# spp-5 Saposin B-type domain-containing protein in Caenorhabditis elegans

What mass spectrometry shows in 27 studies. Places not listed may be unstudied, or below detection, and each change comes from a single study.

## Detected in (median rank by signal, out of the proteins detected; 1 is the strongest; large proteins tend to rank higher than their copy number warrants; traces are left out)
• whole body; rank 750 of 4700 (7 studies, 100 to 2700)
• larva; rank 650 of 3300 (1 study)
• adult worm; rank 600 of 2100 (1 study)
• L4 larva; rank 560 of 1700 (1 study)
• whole animal; rank 920 of 4300 (3 studies, 590 to 1500)
• young adult; rank 1000 of 4900 (3 studies, 220 to 3000)
• intestine; rank 740 of 1800 (1 study)
• whole organism; rank 1500 of 4100 (6 studies, 300 to 3300)
• gonad; rank 1400 of 2700 (1 study)

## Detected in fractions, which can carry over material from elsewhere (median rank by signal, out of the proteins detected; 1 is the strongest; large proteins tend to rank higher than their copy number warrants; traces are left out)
• larva, soluble fraction; rank 170 of 790 (1 study)
• whole-animal lysate, soluble fraction; rank 940 of 4000 (1 study)

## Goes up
• single whole adult Caenorhabditis elegans worms; adult day 10 vs adult day 1: 3.8-fold (n=10)
• single whole adult Caenorhabditis elegans worms; adult day 5 vs adult day 1: 2.4-fold (n=11)
• single whole adult Caenorhabditis elegans worms; adult day 10 vs adult day 5: 1.5-fold (n=10)
• whole daf-2(e1370) mutant Caenorhabditis elegans larvae; L3 larvae (exiting dauer) vs dauer larvae: 31-fold (n=3)
• whole adult Caenorhabditis elegans worms fed E. coli HT115; tif-1A RNAi vs control RNAi at adult day 12: 1.7-fold (n=5)
• whole adult Caenorhabditis elegans npr-8 mutant worms; Pseudomonas aeruginosa PA14 infection vs E. coli OP50 in npr-8 mutant worms: 3.1-fold (n=5)

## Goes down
• whole Caenorhabditis elegans worms; ufd-3 mutant vs wild type: 1.7-fold (n=3)
• whole adult C. elegans worms; day 5 vs day 1 of adulthood, wild type: 2.3-fold (n=4)
• whole adult Caenorhabditis elegans worms fed E. coli HT115; ncl-1 RNAi vs control RNAi at adult day 2: 1.5-fold (n=5)
• whole 4-day-old adult Caenorhabditis elegans EG1285 unc-47p::GFP GABAergic reporter worms; 200 µg/mL silica nanoparticles vs water mock control: 1.7-fold (n=6)
• whole wild-type Caenorhabditis elegans worms grown on E. coli; metformin (100 mM) vs untreated, in wild-type worms: 2-fold (n=3)

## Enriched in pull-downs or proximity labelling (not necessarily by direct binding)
• streptavidin pull-downs of biotinylated proteins from whole L4/young adult Caenorhabditis elegans MP3 strain; SUTU-7::TurboID pull-down vs SEC-61.B TurboID control: 3.7-fold (n=3)

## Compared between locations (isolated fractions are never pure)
• Caenorhabditis elegans; gonad vs intestine: 2.2-fold lower (n=3)